**Wdr35 WD repeat-containing protein 35 in Rattus norvegicus [A6N6J5]**

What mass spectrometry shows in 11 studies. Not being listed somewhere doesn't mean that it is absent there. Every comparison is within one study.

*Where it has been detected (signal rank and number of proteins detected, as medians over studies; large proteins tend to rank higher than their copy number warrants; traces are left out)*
- spermatocytes; no. 280 of 4300 (1 study)
- spermatids; no. 330 of 4200 (1 study)
- Sertoli cells; no. 1300 of 4400 (1 study)
- testis; no. 1600 of 3000 (4 studies, 1200 to 2000)
- neurointermediate lobe of pituitary; no. 3100 of 7400 (2 studies, 2400 to 3800)
- heart primordium; no. 4500 of 7200 (1 study)
- frontal cortex; no. 4400 of 6700 (1 study)
- INS-1E cells; no. 6000 of 10000 (1 study)

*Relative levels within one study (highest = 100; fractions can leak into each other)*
- testis 100, lung 20, kidney 13

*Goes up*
- rat PC12 cells (total cell lysate) | ATG5 knockout vs wild type | 1.6× (n=3)

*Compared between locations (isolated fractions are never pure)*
- Rattus norvegicus INS-1E cells | membrane fraction vs total lysate | 1.6× higher (n=3)
- Rattus norvegicus | testis vs kidney | 8.1× higher (n=4)